== Plasmodium falciparum PF3D7_1211300 (DNA helicase) [Q8I5T7] ==

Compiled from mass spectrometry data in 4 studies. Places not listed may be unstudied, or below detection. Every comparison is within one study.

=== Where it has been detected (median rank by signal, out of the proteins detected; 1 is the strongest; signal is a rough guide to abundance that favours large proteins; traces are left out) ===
• cultured cells; #2400 of 3900 (2 studies, 2200 to 2500)
• gametocytes; #2700 of 4300 (1 study)
• asexual blood stage (Plasmodium falciparum with Homo sapiens); #3800 of 5900 (1 study)

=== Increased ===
• DPL deletion vs wild type, day 6 — Plasmodium falciparum IGP2 gametocytes in cultured human red blood cells — 1.7-fold (n=4)

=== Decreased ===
• GID2 knockout vs wild type — Plasmodium falciparum parasites in cultured human red blood cells, whole cell lysate — 1.5-fold (n=5)

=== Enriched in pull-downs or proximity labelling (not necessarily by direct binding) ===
• rapalog vs no rapalog (N-terminal miniTurbo) — streptavidin pull-downs from asynchronous blood-stage Plasmodium falciparum parasites with endogenously tagged AP4 mu subunit and N-terminally fused miniTurbo — 2.3-fold (n=2)